Title: Possible recombinase (PA14_22270) in Pseudomonas aeruginosa

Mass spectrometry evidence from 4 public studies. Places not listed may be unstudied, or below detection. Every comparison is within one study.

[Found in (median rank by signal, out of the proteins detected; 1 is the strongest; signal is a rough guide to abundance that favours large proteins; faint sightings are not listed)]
- cultured cells: #1500 of 2800 (3 studies, 1400 to 2100)

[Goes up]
- Pseudomonas aeruginosa UCBPP-PA14 cells in MOPS minimal medium; nutrient-replete growth vs 48 h nitrogen starvation: 2.9-fold (n=4)
- Pseudomonas aeruginosa PA14 liquid cultures; 3 h vs 1 h of growth: 1.5-fold (n=4)